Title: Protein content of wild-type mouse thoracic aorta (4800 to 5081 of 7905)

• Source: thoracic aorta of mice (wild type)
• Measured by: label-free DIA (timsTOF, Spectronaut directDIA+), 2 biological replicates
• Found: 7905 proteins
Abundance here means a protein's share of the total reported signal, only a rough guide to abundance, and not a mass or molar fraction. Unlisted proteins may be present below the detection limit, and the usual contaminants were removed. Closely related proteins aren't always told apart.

Rgs3 (Regulator of G-protein signaling 3): 8 ppm; Ccdc134 (Coiled-coil domain-containing protein 134): 8 ppm; Grk6 (G protein-coupled receptor kinase 6): 8 ppm; Sema3c (Semaphorin-3C): 8 ppm; Ndufaf7 (Protein arginine methyltransferase NDUFAF7, mitochondrial): 8 ppm; Dhcr24 (Delta(24)-sterol reductase): 8 ppm; Fam114a2 (Protein FAM114A2): 8 ppm; Elac2 (Zinc phosphodiesterase ELAC protein 2): 8 ppm; Bcl7b (B-cell CLL/lymphoma 7 protein family member B): 8 ppm; Pcbd2 (Pterin-4-alpha-carbinolamine dehydratase 2): 8 ppm; Amfr (E3 ubiquitin-protein ligase AMFR): 8 ppm; Polr2c (DNA-directed RNA polymerase II subunit RPB3): 8 ppm; Spag7 (Sperm-associated antigen 7): 8 ppm; Dab2ip (Disabled homolog 2-interacting protein): 8 ppm.
Znf740 (Zinc finger protein 740): 8 ppm; Aldob (Fructose-bisphosphate aldolase B): 8 ppm; Hdhd5 (Haloacid dehalogenase-like hydrolase domain-containing 5): 8 ppm; Helb (DNA helicase B): 7.9 ppm; Las1l (Ribosomal biogenesis protein LAS1L): 7.9 ppm; Suds3 (Sin3 histone deacetylase corepressor complex component SDS3): 7.9 ppm; Selenow (Selenoprotein W): 7.9 ppm; Mill2 (MHC class I-like protein MILL2): 7.9 ppm; Meak7 (MTOR-associated protein MEAK7): 7.9 ppm; Gpr108 (Protein GPR108): 7.9 ppm; Mycbp2 (E3 ubiquitin-protein ligase MYCBP2): 7.9 ppm; Wwp1 (NEDD4-like E3 ubiquitin-protein ligase WWP1): 7.9 ppm; Cutc (Copper homeostasis protein cutC homolog): 7.9 ppm; Rictor (Rapamycin-insensitive companion of mTOR): 7.9 ppm.
Ylpm1 (YLP motif-containing protein 1): 7.9 ppm; Vma21 (Vacuolar ATPase assembly integral membrane protein Vma21): 7.9 ppm; Wnt9b (Protein Wnt-9b): 7.9 ppm; Prpf39 (Pre-mRNA-processing factor 39): 7.9 ppm; Lyplal1 (Lysophospholipase-like protein 1): 7.9 ppm; Ccdc3 (Coiled-coil domain-containing protein 3): 7.9 ppm; Rnf214 (RING finger protein 214): 7.9 ppm; Gpat4 (Glycerol-3-phosphate acyltransferase 4): 7.9 ppm; Maz (Myc-associated zinc finger protein): 7.9 ppm; Pwp1 (Periodic tryptophan protein 1 homolog): 7.9 ppm; Adissp (Adipose-secreted signaling protein): 7.9 ppm; Vti1a (Vesicle transport through interaction with t-SNAREs homolog 1A): 7.9 ppm; Gpt (Alanine aminotransferase 1): 7.9 ppm; Tgfbrap1 (Transforming growth factor-beta receptor-associated protein 1): 7.9 ppm.
Ifi211 (Interferon-activable protein 211): 7.9 ppm; Dhrs11 (Dehydrogenase/reductase SDR family member 11): 7.9 ppm; Mib1 (E3 ubiquitin-protein ligase MIB1): 7.9 ppm; Cavin4 (Caveolae-associated protein 4): 7.9 ppm; Shroom3 (Shroom family member 3): 7.9 ppm; Dyrk1a (Dual specificity tyrosine-phosphorylation-regulated kinase 1A): 7.9 ppm; Rabl6 (Rab-like protein 6): 7.9 ppm; Cd2bp2 (CD2 antigen cytoplasmic tail-binding protein 2): 7.8 ppm; Dnaaf10 (Dynein axonemal assembly factor 10): 7.8 ppm; Atl1 (Atlastin-1): 7.8 ppm; Fam76a (Protein FAM76A): 7.8 ppm; Atp6ap2 (Renin receptor): 7.8 ppm; Slc25a32 (Solute carrier family 25 member 32): 7.8 ppm; Arhgap6 (Rho GTPase-activating protein 6): 7.8 ppm.
Gtf2b (Transcription initiation factor IIB): 7.8 ppm; Ap3m2 (AP-3 complex subunit mu-2): 7.8 ppm; Rtn1 (Reticulon-1): 7.8 ppm; Commd2 (COMM domain-containing protein 2): 7.8 ppm; Cdh1 (Cadherin-1): 7.8 ppm; Hax1 (HCLS1-associated protein X-1): 7.8 ppm; Ube2f (NEDD8-conjugating enzyme UBE2F): 7.8 ppm; Ccdc102a (Coiled-coil domain-containing protein 102A): 7.8 ppm; Polr2h (DNA-directed RNA polymerases I, II, and III subunit RPABC3): 7.8 ppm; Nle1 (Notchless protein homolog 1): 7.8 ppm; Wdr54 (WD repeat-containing protein 54): 7.8 ppm; Mrpl4 (Large ribosomal subunit protein uL4m): 7.8 ppm; Hspa14 (Heat shock 70 kDa protein 14): 7.8 ppm; Kifap3 (Kinesin-associated protein 3): 7.8 ppm.
Hacl1 (2-hydroxyacyl-CoA lyase 1): 7.8 ppm; Sec14l2 (SEC14-like protein 2): 7.8 ppm; Smg8 (Nonsense-mediated mRNA decay factor SMG8): 7.7 ppm; Tmem223 (Transmembrane protein 223): 7.7 ppm; Nifk (MKI67 FHA domain-interacting nucleolar phosphoprotein): 7.7 ppm; Zswim8 (Zinc finger SWIM domain-containing protein 8): 7.7 ppm; Atp1a3 (Sodium/potassium-transporting ATPase subunit alpha): 7.7 ppm; Igfals (Insulin-like growth factor-binding protein complex acid labile subunit): 7.7 ppm; Ankrd44 (Serine/threonine-protein phosphatase 6 regulatory ankyrin repeat subunit B): 7.7 ppm; Zc3hav1l (Zinc finger CCCH-type antiviral protein 1-like): 7.7 ppm; Lsp1 (Lymphocyte-specific protein 1): 7.7 ppm; Msln (Mesothelin): 7.7 ppm; Nup35 (Nucleoporin NUP35): 7.7 ppm; Mospd2 (Motile sperm domain-containing protein 2): 7.7 ppm.
Rcor3 (REST corepressor 3): 7.7 ppm; Mia (Melanoma-derived growth regulatory protein): 7.7 ppm; Papola (Poly(A) polymerase alpha): 7.7 ppm; Itga10 (Integrin, alpha 10): 7.7 ppm; Plxna2 (Plexin-A2): 7.7 ppm; Irf2bp2 (Interferon regulatory factor 2-binding protein 2): 7.7 ppm; Ddc (Aromatic-L-amino-acid decarboxylase): 7.7 ppm; Lyst (Lysosomal-trafficking regulator): 7.7 ppm; Lbp (Lipopolysaccharide-binding protein): 7.7 ppm; Ddx47 (Probable ATP-dependent RNA helicase DDX47): 7.6 ppm; Cuedc1 (CUE domain-containing protein 1): 7.6 ppm; Chchd2 (Coiled-coil-helix-coiled-coil-helix domain-containing protein 2): 7.6 ppm; Rabep1 (Rab GTPase-binding effector protein 1): 7.6 ppm; Yipf1 (Protein YIPF1): 7.6 ppm.
Tubgcp2 (Gamma-tubulin complex component 2): 7.6 ppm; Traf3 (TNF receptor-associated factor 3): 7.6 ppm; Rpp30 (Ribonuclease P protein subunit p30): 7.6 ppm; Gas7 (Growth arrest-specific protein 7): 7.6 ppm; Ints4 (Integrator complex subunit 4): 7.6 ppm; Pglyrp2 (N-acetylmuramoyl-L-alanine amidase): 7.6 ppm; Gatad2a (Transcriptional repressor p66 alpha): 7.6 ppm; Plekha2 (Pleckstrin homology domain-containing family A member 2): 7.6 ppm; Renbp (N-acylglucosamine 2-epimerase): 7.6 ppm; Apbb1 (Amyloid beta precursor protein binding family B member 1): 7.6 ppm; Zmynd11 (Zinc finger MYND domain-containing protein 11): 7.6 ppm; Coq7 (NADPH-dependent 3-demethoxyubiquinone 3-hydroxylase, mitochondrial): 7.6 ppm; Ablim2 (Actin-binding LIM protein 2): 7.6 ppm; Mrpl44 (Large ribosomal subunit protein mL44): 7.6 ppm.
Ctdspl2 (CTD small phosphatase-like protein 2): 7.6 ppm; Stn1 (CST complex subunit STN1): 7.6 ppm; Zfyve1 (Zinc finger FYVE domain-containing protein 1): 7.5 ppm; Vps8 (Vacuolar protein sorting-associated protein 8 homolog): 7.5 ppm; Zc3h18 (Zinc finger CCCH domain-containing protein 18): 7.5 ppm; Washc2 (WASH complex subunit 2): 7.5 ppm; Snap47 (Synaptosomal-associated protein 47): 7.5 ppm; Lrrc8c (Volume-regulated anion channel subunit LRRC8C): 7.5 ppm; Btbd2 (BTB domain containing 2): 7.5 ppm; Tbc1d4 (TBC1 domain family member 4): 7.5 ppm; Timm22 (Mitochondrial import inner membrane translocase subunit Tim22): 7.5 ppm; Itpk1 (Inositol-tetrakisphosphate 1-kinase): 7.5 ppm; Fhod1 (FH1/FH2 domain-containing protein 1): 7.5 ppm; Arhgap5 (Rho GTPase-activating protein 5): 7.5 ppm.
Rfc3 (Replication factor C subunit 3): 7.5 ppm; Igkv14-126 (Immunoglobulin kappa variable 14-126): 7.5 ppm; Kdelr1 (ER lumen protein-retaining receptor 1): 7.5 ppm; Phka1 (Phosphorylase b kinase regulatory subunit alpha, skeletal muscle isoform): 7.5 ppm; Oxnad1 (Oxidoreductase NAD-binding domain-containing protein 1): 7.5 ppm; Nr1d1 (Nuclear receptor subfamily 1 group D member 1): 7.5 ppm; Mtss1 (Protein MTSS 1): 7.5 ppm; Cmtm6 (CKLF-like MARVEL transmembrane domain-containing protein 6): 7.5 ppm; Clec10a (C-type lectin domain family 10 member A): 7.5 ppm; Slc20a2 (Sodium-dependent phosphate transporter 2): 7.5 ppm; Nfxl1 (Nuclear transcription factor, X-box binding-like 1): 7.5 ppm; Iba57 (Iron-sulfur cluster assembly factor IBA57, mitochondrial): 7.5 ppm; Calcrl (Calcitonin gene-related peptide type 1 receptor): 7.5 ppm; Dtx3 (Probable E3 ubiquitin-protein ligase DTX3): 7.5 ppm.
Ipo8 (Importin-8): 7.5 ppm; Fads2 (Acyl-CoA 6-desaturase): 7.4 ppm; Gpkow (G-patch domain and KOW motifs-containing protein): 7.4 ppm; Trir (Telomerase RNA component interacting RNase): 7.4 ppm; Igkv8-19 (Immunoglobulin kappa variable 8-19): 7.4 ppm; Kpna2 (Importin subunit alpha-1): 7.4 ppm; Sh3kbp1 (SH3 domain-containing kinase-binding protein 1): 7.4 ppm; Alg1 (Chitobiosyldiphosphodolichol beta-mannosyltransferase): 7.4 ppm; Ext2 (Exostosin-2): 7.4 ppm; Znf276 (Zinc finger protein 276): 7.4 ppm; Dnmt1 (DNA (cytosine-5)-methyltransferase 1): 7.4 ppm; Thg1l (Probable tRNA(His) guanylyltransferase): 7.4 ppm; Inpp5b (Type II inositol 1,4,5-trisphosphate 5-phosphatase): 7.4 ppm; Nccrp1 (F-box only protein 50): 7.4 ppm.
Ccdc9b (Coiled-coil domain-containing protein 9B): 7.4 ppm; Ifngr1 (Interferon gamma receptor 1): 7.4 ppm; Nat2 (Arylamine N-acetyltransferase 2): 7.4 ppm; Morf4l1 (Mortality factor 4-like protein 1): 7.4 ppm; Stam2 (Signal transducing adapter molecule 2): 7.4 ppm; S100a16 (Protein S100-A16): 7.4 ppm; Mov10 (Putative helicase MOV-10): 7.4 ppm; Optn (Optineurin): 7.4 ppm; Rap1gap2 (Rap1 GTPase-activating protein 2): 7.4 ppm; Dvl2 (Segment polarity protein dishevelled homolog DVL-2): 7.4 ppm; Znf771 (Zinc finger protein 771): 7.4 ppm; Mrps14 (Small ribosomal subunit protein uS14m): 7.3 ppm; Mvb12b (Multivesicular body subunit 12B): 7.3 ppm; Mmp12 (Macrophage metalloelastase): 7.3 ppm.
Cnnm2 (Metal transporter CNNM2): 7.3 ppm; Ubr5 (E3 ubiquitin-protein ligase UBR5): 7.3 ppm; Grwd1 (Glutamate-rich WD repeat-containing protein 1): 7.3 ppm; Relch (RAB11-binding protein RELCH): 7.3 ppm; Bscl2 (Seipin): 7.3 ppm; Ndufb11 (NADH dehydrogenase [ubiquinone] 1 beta subcomplex subunit 11, mitochondrial): 7.3 ppm; Vmp1 (Vacuole membrane protein 1): 7.3 ppm; Flt1 (Vascular endothelial growth factor receptor 1): 7.3 ppm; Timmdc1 (Complex I assembly factor TIMMDC1, mitochondrial): 7.3 ppm; Cables1 (CDK5 and ABL1 enzyme substrate 1): 7.3 ppm; Pde1b (Phosphodiesterase): 7.3 ppm; Rpf2 (Ribosome production factor 2 homolog): 7.3 ppm; Dtx3l (E3 ubiquitin-protein ligase DTX3L): 7.3 ppm; Mre11 (Double-strand break repair protein MRE11): 7.3 ppm.
Tmem50b (Transmembrane protein 50B): 7.3 ppm; Smpd3 (Sphingomyelin phosphodiesterase 3): 7.3 ppm; Map3k7 (Mitogen-activated protein kinase kinase kinase 7): 7.3 ppm; Rapgef6 (Rap guanine nucleotide exchange factor (GEF) 6): 7.3 ppm; Znf598 (E3 ubiquitin-protein ligase ZNF598): 7.3 ppm; Dnttip1 (Deoxynucleotidyltransferase terminal-interacting protein 1): 7.3 ppm; Iffo1 (Non-homologous end joining factor IFFO1): 7.3 ppm; Tmem204 (Transmembrane protein 204): 7.3 ppm; Rfc4 (Replication factor C subunit 4): 7.3 ppm; Ythdf1 (YTH domain-containing family protein 1): 7.3 ppm; Wdfy2 (WD repeat and FYVE domain-containing protein 2): 7.3 ppm; Cdc73 (Parafibromin): 7.2 ppm; Usp19 (Ubiquitin carboxyl-terminal hydrolase 19): 7.2 ppm; Apbb1ip (Amyloid beta A4 precursor protein-binding family B member 1-interacting protein): 7.2 ppm.
Syk (Tyrosine-protein kinase SYK): 7.2 ppm; Ppp1r3d (Protein phosphatase 1 regulatory subunit): 7.2 ppm; Dact3 (Dapper homolog 3): 7.2 ppm; Mme (Neprilysin): 7.2 ppm; Heatr5a (HEAT repeat-containing protein 5A): 7.2 ppm; Crnkl1 (Crooked neck-like protein 1): 7.2 ppm; Map3k4 (Mitogen-activated protein kinase kinase kinase 4): 7.2 ppm; Nipbl (Nipped-B-like protein): 7.2 ppm; Gadd45gip1 (Large ribosomal subunit protein mL64): 7.2 ppm; Msmo1 (Methylsterol monooxygenase 1): 7.2 ppm; Crlf3 (Cytokine receptor-like factor 3): 7.2 ppm; Rbm24 (RNA-binding protein 24): 7.2 ppm; Rcvrn (Recoverin): 7.2 ppm; Spin1 (Spindlin-1): 7.2 ppm.
Tle1 (Transducin-like enhancer protein 1): 7.2 ppm; Naaladl2 (N-acetylated alpha-linked acidic dipeptidase-like 2): 7.2 ppm; Slc4a7 (Anion exchange protein): 7.2 ppm; Col19a1 (Collagen alpha-1(XIX) chain): 7.2 ppm; Dars2 (Aspartate--tRNA ligase, mitochondrial): 7.2 ppm; Fam50a (Protein FAM50A): 7.2 ppm; Spns1 (Protein spinster homolog 1): 7.2 ppm; Ighv8-8 (Immunoglobulin heavy variable 8-8): 7.2 ppm; Nr2f6 (Nuclear receptor subfamily 2 group F member 6): 7.2 ppm; Zfp185 (Zinc finger protein 185): 7.1 ppm; Tpcn1 (Two pore calcium channel protein 1): 7.1 ppm; Gxylt2 (Glucoside xylosyltransferase 2): 7.1 ppm; Gba2 (Non-lysosomal glucosylceramidase): 7.1 ppm; Cachd1 (VWFA and cache domain-containing protein 1): 7.1 ppm.
Cyld (Ubiquitin carboxyl-terminal hydrolase CYLD): 7.1 ppm; Gltp (Glycolipid transfer protein): 7.1 ppm; Dhx38 (Pre-mRNA-splicing factor ATP-dependent RNA helicase PRP16): 7.1 ppm; Syde1 (Rho GTPase-activating protein SYDE1): 7.1 ppm; Keap1 (Kelch-like ECH-associated protein 1): 7.1 ppm; Shmt1 (Serine hydroxymethyltransferase, cytosolic): 7.1 ppm; Camkk2 (Calcium/calmodulin-dependent protein kinase kinase 2): 7.1 ppm; Tp53bp1 (TP53-binding protein 1): 7.1 ppm; Traf7 (E3 ubiquitin-protein ligase TRAF7): 7.1 ppm; Plbd1 (Phospholipase B-like 1): 7.1 ppm; Xpot (Exportin-T): 7.1 ppm; Ints1 (Integrator complex subunit 1): 7.1 ppm; Nanp (N-acylneuraminate-9-phosphatase): 7.1 ppm; Gp5 (Platelet glycoprotein V): 7.1 ppm.
Xirp2 (Xin actin-binding repeat-containing protein 2): 7.1 ppm; Ift140 (Intraflagellar transport protein 140 homolog): 7.1 ppm; L1cam (Neural cell adhesion molecule L1): 7.1 ppm; Bltp2 (Bridge-like lipid transfer protein family member 2): 7.1 ppm; Fkbp14 (Peptidyl-prolyl cis-trans isomerase FKBP14): 7.1 ppm; Wdr18 (WD repeat-containing protein 18): 7.1 ppm; Pptc7 (Protein phosphatase PTC7 homolog): 7.1 ppm; Mmp14 (Matrix metalloproteinase-14): 7.1 ppm; Abca7 (ATP-binding cassette sub-family A member 7): 7.1 ppm; Yipf3 (Protein YIPF3): 7.1 ppm; Wnt5a (Protein Wnt-5a): 7.1 ppm; Eml4 (Echinoderm microtubule-associated protein-like 4): 7.1 ppm; Men1 (Menin): 7.1 ppm; Ncor2 (Nuclear receptor corepressor 2): 7.1 ppm.
Ighv1-9 (Immunoglobulin heavy variable V1-9): 7.1 ppm; Alg14 (UDP-N-acetylglucosamine transferase subunit ALG14): 7.1 ppm; Sdk2 (Protein sidekick-2): 7.1 ppm; Cers4 (Ceramide synthase 4): 7.1 ppm; Stim2 (Stromal interaction molecule 2): 7.1 ppm; Trim65 (E3 ubiquitin-protein ligase TRIM65): 7 ppm; Cd38 (ADP-ribosyl cyclase/cyclic ADP-ribose hydrolase 1): 7 ppm; Fbxw17 (F-box and WD-40 domain protein 17): 7 ppm; Tsc22d1 (TSC22 domain family protein 1): 7 ppm; Psph (Phosphoserine phosphatase): 7 ppm; Basp1 (Brain acid soluble protein 1): 7 ppm; Dym (Dymeclin): 7 ppm; Casp8 (Caspase-8): 7 ppm; Brap (BRCA1-associated protein): 7 ppm.
Gpr180 (Integral membrane protein GPR180): 7 ppm; Mrpl19 (Large ribosomal subunit protein bL19m): 7 ppm; Cpxm2 (Inactive carboxypeptidase-like protein X2): 7 ppm; Trip11 (Thyroid hormone receptor interactor 11): 7 ppm; Cobl (Protein cordon-bleu): 7 ppm; Pld4 (5'-3' exonuclease PLD4): 7 ppm; Mlip (Muscular LMNA-interacting protein): 7 ppm; Rgn (Regucalcin): 7 ppm; Sik3 (Serine/threonine-protein kinase SIK3): 7 ppm; Far1 (Fatty acyl-CoA reductase 1): 7 ppm; Morf4l2 (Mortality factor 4-like protein 2): 7 ppm; Fhip1b (FHF complex subunit HOOK-interacting protein 1B): 7 ppm; Tdrd7 (Tudor domain-containing protein 7): 6.9 ppm; Ppil4 (Peptidyl-prolyl cis-trans isomerase-like 4): 6.9 ppm.
Larp7 (La-related protein 7): 6.9 ppm; Cnot9 (CCR4-NOT transcription complex subunit 9): 6.9 ppm.